Title: Danio rerio High mobility group box 1a (hmgb1a)

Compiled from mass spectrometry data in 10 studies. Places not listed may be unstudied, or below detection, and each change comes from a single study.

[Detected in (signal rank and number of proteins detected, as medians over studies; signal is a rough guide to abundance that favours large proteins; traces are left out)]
• testis: no. 190 of 1100 (1 study)
• atrium: no. 450 of 5300 (1 study)
• eye: no. 340 of 2700 (1 study)
• tectum and habenula: no. 180 of 720 (1 study)
• telencephalon: no. 180 of 700 (1 study)
• ventricle: no. 520 of 5000 (1 study)
• gastrointestinal tract: no. 310 of 1700 (1 study)
• medulla oblongata: no. 330 of 580 (1 study)
• larval trunk: no. 1100 of 5700 (1 study)
• PAC2 cells: no. 1200 of 6400 (1 study)
• sperm: no. 1300 of 4700 (1 study)
• larva: no. 830 of 1300 (1 study)
• endothelial cells: no. 1200 of 2000 (1 study)

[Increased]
• day 28 (late stationary phase) vs day 4 (early exponential phase) [zebrafish PAC2 embryonic cell line cultured cells]: 1.7-fold (n=3)
• day 18 (early stationary phase) vs day 7 (mid-exponential phase) [zebrafish PAC2 embryonic cell line cultured cells]: 1.5-fold (n=3)